## Mitochondrial Ribosomal Protein, Small (mrps-35) in Caenorhabditis elegans

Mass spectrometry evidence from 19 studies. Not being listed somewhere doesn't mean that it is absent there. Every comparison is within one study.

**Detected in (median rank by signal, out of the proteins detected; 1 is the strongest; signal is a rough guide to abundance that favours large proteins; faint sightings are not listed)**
young adult  #900 of 5200 (2 studies, 550 to 1200)
gonad  #980 of 2500 (1 study)
whole body  #1400 of 5100 (5 studies, 1200 to 1700)
whole animal  #1700 of 5000 (3 studies, 980 to 2400)
whole organism  #1900 of 4100 (6 studies, 1200 to 2300)
larva  #1900 of 3300 (1 study)

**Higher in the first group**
L3 larvae (exiting dauer) vs dauer larvae [whole daf-2(e1370) mutant Caenorhabditis elegans larvae]: 5.6x (n=3)

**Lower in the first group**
ufd-3 mutant vs wild type [whole Caenorhabditis elegans worms]: 2.4x (n=3)
added Hsp17 vs no added chaperone [soluble fraction of lysate from non-synchronized hsp-17 deletion Caenorhabditis elegans heated at 37 °C]: 1.8x (n=4)
day 5 vs day 1 of adulthood, wild type [whole adult C. elegans worms]: 1.9x (n=4)
day 15 vs day 1 of adulthood, wild type [whole adult C. elegans worms]: 1.6x (n=4)

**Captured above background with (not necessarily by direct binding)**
UV-crosslinked vs non-crosslinked oligo(dT) capture, wild type [oligo(dT) pull-downs from young adult wild-type Caenorhabditis elegans worms]: 20x (n=2)
UV-crosslinked vs non-crosslinked oligo(dT) capture, vhl-1(ok161) mutant [oligo(dT) pull-downs from young adult vhl-1(ok161) mutant Caenorhabditis elegans worms]: 35x (n=2)

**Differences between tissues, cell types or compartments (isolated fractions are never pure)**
gonad vs intestine, single-worm tissue [Caenorhabditis elegans]: 7.9x higher (n=6)
gonad vs intestine [Caenorhabditis elegans]: 6.3x higher (n=3)